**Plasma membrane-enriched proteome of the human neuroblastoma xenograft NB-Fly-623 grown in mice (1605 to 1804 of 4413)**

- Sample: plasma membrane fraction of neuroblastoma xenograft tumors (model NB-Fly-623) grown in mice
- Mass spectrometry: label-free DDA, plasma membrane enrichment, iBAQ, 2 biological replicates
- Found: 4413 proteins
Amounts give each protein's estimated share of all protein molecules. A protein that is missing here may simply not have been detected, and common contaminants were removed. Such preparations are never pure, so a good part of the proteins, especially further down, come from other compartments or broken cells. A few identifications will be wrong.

| rank | gene | name | share (ppm) | seen in |
| --- | --- | --- | --- | --- |
| 1605 | LUC7L2 | Putative RNA-binding protein Luc7-like 2 | 52 | 2/2 |
| 1606 | IRGQ | Immunity-related GTPase family Q protein | 52 | 2/2 |
| 1607 | NAA10 | N-alpha-acetyltransferase 10 | 52 | 2/2 |
| 1608 | TOR1AIP2 | Torsin-1A-interacting protein 2 | 52 | 2/2 |
| 1609 | GSTT2B/GSTT2 | Glutathione S-transferase theta-2B | 52 | 2/2 |
| 1610 | RTCB | RNA-splicing ligase RtcB homolog | 51 | 2/2 |
| 1611 | DECR1 | 2,4-dienoyl-CoA reductase [(3E)-enoyl-CoA-producing], mitochondrial | 51 | 2/2 |
| 1612 | RNF5 | E3 ubiquitin-protein ligase RNF5 | 51 | 2/2 |
| 1613 | PIRT | Phosphoinositide-interacting protein | 51 | 2/2 |
| 1614 | REEP2 | Receptor expression-enhancing protein 2 | 51 | 2/2 |
| 1615 | SNU13 | NHP2-like protein 1 | 51 | 2/2 |
| 1616 | CHRM2 | Muscarinic acetylcholine receptor M2 | 51 | 2/2 |
| 1617 | STRA6 | Receptor for retinol uptake STRA6 | 51 | 2/2 |
| 1618 | DCLK1 | Serine/threonine-protein kinase DCLK1 | 51 | 2/2 |
| 1619 | SLC35E1 | Solute carrier family 35 member E1 | 51 | 2/2 |
| 1620 | ELP1 | Elongator complex protein 1 | 50 | 2/2 |
| 1621 | UBAP2L | Ubiquitin-associated protein 2-like | 50 | 2/2 |
| 1622 | NDUFA8 | NADH dehydrogenase [ubiquinone] 1 alpha subcomplex subunit 8 | 50 | 2/2 |
| 1623 | NDUFA3 | NADH dehydrogenase [ubiquinone] 1 alpha subcomplex subunit 3 | 50 | 2/2 |
| 1624 | SQSTM1 | Sequestosome-1 | 50 | 2/2 |
| 1625 | QPRT | Nicotinate-nucleotide pyrophosphorylase [carboxylating] | 50 | 2/2 |
| 1626 | CCAR2 | Cell cycle and apoptosis regulator protein 2 | 50 | 2/2 |
| 1627 | TBL2 | Transducin beta-like protein 2 | 50 | 2/2 |
| 1628 | SLC37A4 | Glucose-6-phosphate exchanger SLC37A4 | 50 | 2/2 |
| 1629 | ATP11C | Phospholipid-transporting ATPase IG | 50 | 2/2 |
| 1630 | ACTR1B | Beta-centractin | 50 | 2/2 |
| 1631 | IMPA1 | Inositol monophosphatase 1 | 50 | 2/2 |
| 1632 | WDR77 | Methylosome protein WDR77 | 49 | 2/2 |
| 1633 | STX5 | Syntaxin-5 | 49 | 2/2 |
| 1634 | API5 | Apoptosis inhibitor 5 | 49 | 2/2 |
| 1635 | UBQLN2 | Ubiquilin-2 | 49 | 2/2 |
| 1636 | SRP14 | Signal recognition particle 14 kDa protein | 49 | 2/2 |
| 1637 | NIT2 | Omega-amidase NIT2 | 49 | 2/2 |
| 1638 | RABL3 | Rab-like protein 3 | 49 | 2/2 |
| 1639 | MCM6 | DNA replication licensing factor MCM6 | 49 | 2/2 |
| 1640 | P2RX7 | P2X purinoceptor 7 | 49 | 2/2 |
| 1641 | MYG1 | MYG1 exonuclease | 49 | 2/2 |
| 1642 | RAD23A | UV excision repair protein RAD23 homolog A | 49 | 2/2 |
| 1643 | CD99L2 | CD99 antigen-like protein 2 | 49 | 2/2 |
| 1644 | SYT13 | Synaptotagmin-13 | 49 | 2/2 |
| 1645 | DOCK10 | Dedicator of cytokinesis protein 10 | 49 | 2/2 |
| 1646 | LPCAT2 | Lysophosphatidylcholine acyltransferase 2 | 49 | 2/2 |
| 1647 | JAM2 | Junctional adhesion molecule B | 49 | 2/2 |
| 1648 | CEND1 | Cell cycle exit and neuronal differentiation protein 1 | 48 | 2/2 |
| 1649 | CRABP1 | Cellular retinoic acid-binding protein 1 | 48 | 2/2 |
| 1650 | PLXNA3 | Plexin-A3 | 48 | 2/2 |
| 1651 | DTD1 | D-aminoacyl-tRNA deacylase 1 | 48 | 2/2 |
| 1652 | PIGS | GPI-anchor transamidase component PIGS | 48 | 2/2 |
| 1653 | ABHD16A | Phosphatidylserine lipase ABHD16A | 48 | 2/2 |
| 1654 | APPL1 | DCC-interacting protein 13-alpha | 48 | 2/2 |
| 1655 | ALG9 | Alpha-1,2-mannosyltransferase ALG9 | 48 | 2/2 |
| 1656 | GPX7 | Glutathione peroxidase 7 | 48 | 2/2 |
| 1657 | FKBP15 | FK506-binding protein 15 | 48 | 2/2 |
| 1658 | SQLE | Squalene monooxygenase | 47 | 2/2 |
| 1659 | GET4 | Golgi to ER traffic protein 4 homolog | 47 | 2/2 |
| 1660 | CAPRIN1 | Caprin-1 | 47 | 2/2 |
| 1661 | SERPINB6 | Serpin B6 | 47 | 2/2 |
| 1662 | RAB33B | Ras-related protein Rab-33B | 47 | 2/2 |
| 1663 | RAB9A | Ras-related protein Rab-9A | 47 | 2/2 |
| 1664 | NCKAP1 | Nck-associated protein 1 | 47 | 2/2 |
| 1665 | LAP3 | Cytosol aminopeptidase | 47 | 2/2 |
| 1666 | SLC19A1 | Reduced folate transporter | 47 | 2/2 |
| 1667 | PLPP6 | Polyisoprenoid diphosphate/phosphate phosphohydrolase PLPP6 | 47 | 2/2 |
| 1668 | CNPY4 | Protein canopy homolog 4 | 47 | 2/2 |
| 1669 | SH3GLB2 | Endophilin-B2 | 46 | 2/2 |
| 1670 | IFNGR1 | Interferon gamma receptor 1 | 46 | 2/2 |
| 1671 | CYFIP1 | Cytoplasmic FMR1-interacting protein 1 | 46 | 2/2 |
| 1672 | RNF7 | RING-box protein 2 | 46 | 2/2 |
| 1673 | LSM12 | Protein LSM12 | 46 | 2/2 |
| 1674 | ABI1 | Abl interactor 1 | 46 | 2/2 |
| 1675 | TPP2 | Tripeptidyl-peptidase 2 | 46 | 2/2 |
| 1676 | DPAGT1 | UDP-N-acetylglucosamine--dolichyl-phosphate N-acetylglucosaminephosphotransferase | 46 | 2/2 |
| 1677 | RANGAP1 | Ran GTPase-activating protein 1 | 46 | 2/2 |
| 1678 | EPHB3 | Ephrin type-B receptor 3 | 46 | 2/2 |
| 1679 | CLDND1 | Claudin domain-containing protein 1 | 46 | 2/2 |
| 1680 | GLRX | Glutaredoxin-1 | 46 | 2/2 |
| 1681 | MCM7 | DNA replication licensing factor MCM7 | 46 | 2/2 |
| 1682 | NDUFS2 | NADH dehydrogenase [ubiquinone] iron-sulfur protein 2, mitochondrial | 46 | 2/2 |
| 1683 | PSIP1 | PC4 and SFRS1-interacting protein | 46 | 2/2 |
| 1684 | JAGN1 | Protein jagunal homolog 1 | 46 | 2/2 |
| 1685 | NHERF1 | Na(+)/H(+) exchange regulatory cofactor NHE-RF1 | 46 | 2/2 |
| 1686 | AP1B1 | AP-1 complex subunit beta-1 | 46 | 2/2 |
| 1687 | ARL1 | ADP-ribosylation factor-like protein 1 | 46 | 2/2 |
| 1688 | SPTBN2 | Spectrin beta chain, non-erythrocytic 2 | 46 | 2/2 |
| 1689 | CDKAL1 | Threonylcarbamoyladenosine tRNA methylthiotransferase | 46 | 2/2 |
| 1690 | IGF2R | Cation-independent mannose-6-phosphate receptor | 46 | 2/2 |
| 1691 | SLIRP | SRA stem-loop-interacting RNA-binding protein, mitochondrial | 46 | 2/2 |
| 1692 | STK11IP | Serine/threonine-protein kinase 11-interacting protein | 46 | 2/2 |
| 1693 | TIMM23/TIMM23B | Mitochondrial import inner membrane translocase subunit Tim23 | 45 | 2/2 |
| 1694 | DDB1 | DNA damage-binding protein 1 | 45 | 2/2 |
| 1695 | PEX14 | Peroxisomal membrane protein PEX14 | 45 | 2/2 |
| 1696 | TMED3 | Transmembrane emp24 domain-containing protein 3 | 45 | 2/2 |
| 1697 | PRKAG1 | 5'-AMP-activated protein kinase subunit gamma-1 | 45 | 2/2 |
| 1698 | GRHPR | Glyoxylate reductase/hydroxypyruvate reductase | 45 | 2/2 |
| 1699 | RSU1 | Ras suppressor protein 1 | 45 | 2/2 |
| 1700 | EMC4 | ER membrane protein complex subunit 4 | 45 | 2/2 |
| 1701 | COPG2 | Coatomer subunit gamma-2 | 45 | 2/2 |
| 1702 | S100A11 | Protein S100-A11 | 45 | 1/2 |
| 1703 | TAX1BP3 | Tax1-binding protein 3 | 45 | 2/2 |
| 1704 | SCN7A | Sodium channel protein type 7 subunit alpha | 45 | 2/2 |
| 1705 | NRSN2 | Neurensin-2 | 45 | 2/2 |
| 1706 | AFDN | Afadin | 45 | 2/2 |
| 1707 | PBDC1 | Protein PBDC1 | 45 | 2/2 |
| 1708 | EMC1 | ER membrane protein complex subunit 1 | 45 | 2/2 |
| 1709 | AGK | Acylglycerol kinase, mitochondrial | 45 | 2/2 |
| 1710 | CLGN | Calmegin | 45 | 2/2 |
| 1711 | BID | BH3-interacting domain death agonist | 44 | 1/2 |
| 1712 | ATP6V0D2 | V-type proton ATPase subunit d 2 | 44 | 2/2 |
| 1713 | TOR1B | Torsin-1B | 44 | 2/2 |
| 1714 | SRI | Sorcin | 44 | 2/2 |
| 1715 | LRRC57 | Leucine-rich repeat-containing protein 57 | 44 | 2/2 |
| 1716 | CBS | Cystathionine beta-synthase | 44 | 2/2 |
| 1717 | SDHB | Succinate dehydrogenase [ubiquinone] iron-sulfur subunit, mitochondrial | 44 | 2/2 |
| 1718 | PITPNB | Phosphatidylinositol transfer protein beta isoform | 44 | 2/2 |
| 1719 | RABIF | Guanine nucleotide exchange factor MSS4 | 44 | 2/2 |
| 1720 | COPS3 | COP9 signalosome complex subunit 3 | 44 | 2/2 |
| 1721 | KDSR | 3-ketodihydrosphingosine reductase | 44 | 2/2 |
| 1722 | EIF5 | Eukaryotic translation initiation factor 5 | 44 | 2/2 |
| 1723 | GOLGB1 | Golgin subfamily B member 1 | 44 | 2/2 |
| 1724 | FAM177A1 | Protein FAM177A1 | 44 | 2/2 |
| 1725 | PSMB7 | Proteasome subunit beta type-7 | 44 | 2/2 |
| 1726 | MACROH2A2 | Core histone macro-H2A.2 | 44 | 2/2 |
| 1727 | ANKRD46 | Ankyrin repeat domain-containing protein 46 | 44 | 2/2 |
| 1728 | MFHAS1 | Malignant fibrous histiocytoma-amplified sequence 1 | 44 | 2/2 |
| 1729 | EGFR | Epidermal growth factor receptor | 44 | 2/2 |
| 1730 | SORT1 | Sortilin | 44 | 2/2 |
| 1731 | MT-ND5 | NADH-ubiquinone oxidoreductase chain 5 | 44 | 2/2 |
| 1732 | SARS1 | Serine--tRNA ligase, cytoplasmic | 43 | 2/2 |
| 1733 | HEXB | Beta-hexosaminidase subunit beta | 43 | 2/2 |
| 1734 | CEP170 | Centrosomal protein of 170 kDa | 43 | 2/2 |
| 1735 | GOLIM4 | Golgi integral membrane protein 4 | 43 | 2/2 |
| 1736 | PSMD14 | 26S proteasome non-ATPase regulatory subunit 14 | 43 | 2/2 |
| 1737 | ELOVL1 | Very long chain fatty acid elongase 1 | 43 | 2/2 |
| 1738 | CAD | Multifunctional protein CAD | 43 | 2/2 |
| 1739 | AASDHPPT | L-aminoadipate-semialdehyde dehydrogenase-phosphopantetheinyl transferase | 43 | 2/2 |
| 1740 | TRAPPC3 | Trafficking protein particle complex subunit 3 | 43 | 2/2 |
| 1741 | MCM2 | DNA replication licensing factor MCM2 | 43 | 2/2 |
| 1742 | NCBP1 | Nuclear cap-binding protein subunit 1 | 43 | 2/2 |
| 1743 | PAM16 | Mitochondrial import inner membrane translocase subunit TIM16 | 43 | 2/2 |
| 1744 | DTYMK | Thymidylate kinase | 43 | 2/2 |
| 1745 | ATP6V0A2 | V-type proton ATPase 116 kDa subunit a 2 | 43 | 2/2 |
| 1746 | TPM1 | Tropomyosin alpha-1 chain | 43 | 2/2 |
| 1747 | ESYT2 | Extended synaptotagmin-2 | 43 | 2/2 |
| 1748 | ASRGL1 | Isoaspartyl peptidase/L-asparaginase | 43 | 2/2 |
| 1749 | RFC2 | Replication factor C subunit 2 | 43 | 2/2 |
| 1750 | GAPVD1 | GTPase-activating protein and VPS9 domain-containing protein 1 | 43 | 2/2 |
| 1751 | GOLGA5 | Golgin subfamily A member 5 | 43 | 2/2 |
| 1752 | MCM4 | DNA replication licensing factor MCM4 | 43 | 2/2 |
| 1753 | EPS15L1 | Epidermal growth factor receptor substrate 15-like 1 | 43 | 2/2 |
| 1754 | CNST | Consortin | 43 | 2/2 |
| 1755 | GCN1 | Stalled ribosome sensor GCN1 | 43 | 2/2 |
| 1756 | PRCP | Lysosomal Pro-X carboxypeptidase | 43 | 2/2 |
| 1757 | MFSD5 | Molybdate-anion transporter | 42 | 2/2 |
| 1758 | DMAC1 | Distal membrane-arm assembly complex protein 1 | 42 | 2/2 |
| 1759 | LRRFIP1 | Leucine-rich repeat flightless-interacting protein 1 | 42 | 2/2 |
| 1760 | SORD | Sorbitol dehydrogenase | 42 | 2/2 |
| 1761 | UQCC2 | Ubiquinol-cytochrome c reductase complex assembly factor 2 | 42 | 2/2 |
| 1762 | AP1S2 | AP-1 complex subunit sigma-2 | 42 | 2/2 |
| 1763 | EXOC4 | Exocyst complex component 4 | 42 | 2/2 |
| 1764 | FMNL2 | Formin-like protein 2 | 42 | 2/2 |
| 1765 | GLUL | Glutamine synthetase | 42 | 2/2 |
| 1766 | CLASP1 | CLIP-associating protein 1 | 42 | 2/2 |
| 1767 | RAB3GAP2 | Rab3 GTPase-activating protein non-catalytic subunit | 42 | 2/2 |
| 1768 | GSTK1 | Glutathione S-transferase kappa 1 | 42 | 2/2 |
| 1769 | FYN | Tyrosine-protein kinase Fyn | 42 | 2/2 |
| 1770 | QSOX2 | Sulfhydryl oxidase 2 | 42 | 2/2 |
| 1771 | CARM1 | Histone-arginine methyltransferase CARM1 | 42 | 2/2 |
| 1772 | RABGAP1 | Rab GTPase-activating protein 1 | 42 | 2/2 |
| 1773 | FTO | Alpha-ketoglutarate-dependent dioxygenase FTO | 42 | 2/2 |
| 1774 | GIT1 | ARF GTPase-activating protein GIT1 | 41 | 2/2 |
| 1775 | ACAT1 | Acetyl-CoA acetyltransferase, mitochondrial | 41 | 2/2 |
| 1776 | MAPK1 | Mitogen-activated protein kinase 1 | 41 | 2/2 |
| 1777 | LGALS8 | Galectin-8 | 41 | 2/2 |
| 1778 | SLC38A1 | Sodium-coupled neutral amino acid symporter 1 | 41 | 2/2 |
| 1779 | GIPC1 | PDZ domain-containing protein GIPC1 | 41 | 2/2 |
| 1780 | NDUFA11 | NADH dehydrogenase [ubiquinone] 1 alpha subcomplex subunit 11 | 41 | 2/2 |
| 1781 | GAN | Gigaxonin | 41 | 2/2 |
| 1782 | TMEM132A | Transmembrane protein 132A | 41 | 2/2 |
| 1783 | CERS1 | Ceramide synthase 1 | 41 | 2/2 |
| 1784 | ACTN1 | Alpha-actinin-1 | 41 | 2/2 |
| 1785 | ARL2BP | ADP-ribosylation factor-like protein 2-binding protein | 41 | 2/2 |
| 1786 | PENK | Proenkephalin-A | 41 | 2/2 |
| 1787 | SYN1 | Synapsin-1 | 41 | 2/2 |
| 1788 | NAE1 | NEDD8-activating enzyme E1 regulatory subunit | 41 | 2/2 |
| 1789 | U2AF1 | Splicing factor U2AF 35 kDa subunit | 41 | 2/2 |
| 1790 | EIF3A | Eukaryotic translation initiation factor 3 subunit A | 41 | 2/2 |
| 1791 | SMC4 | Structural maintenance of chromosomes protein 4 | 41 | 2/2 |
| 1792 | VAC14 | Protein VAC14 homolog | 41 | 2/2 |
| 1793 | SRP72 | Signal recognition particle subunit SRP72 | 40 | 2/2 |
| 1794 | DCTN6 | Dynactin subunit 6 | 40 | 2/2 |
| 1795 | PPM1B | Protein phosphatase 1B | 40 | 2/2 |
| 1796 | SLC38A9 | Neutral amino acid transporter 9 | 40 | 2/2 |
| 1797 | MAP4K4 | Mitogen-activated protein kinase kinase kinase kinase 4 | 40 | 2/2 |
| 1798 | ZDHHC17 | Palmitoyltransferase ZDHHC17 | 40 | 2/2 |
| 1799 | RAB23 | Ras-related protein Rab-23 | 40 | 2/2 |
| 1800 | ATP6AP2 | Renin receptor | 40 | 2/2 |
| 1801 | POGLUT1 | Protein O-glucosyltransferase 1 | 40 | 2/2 |
| 1802 | PTP4A1 | Protein tyrosine phosphatase type IVA 1 | 40 | 1/2 |
| 1803 | ZW10 | Centromere/kinetochore protein zw10 homolog | 40 | 2/2 |
| 1804 | VMP1 | Vacuole membrane protein 1 | 40 | 2/2 |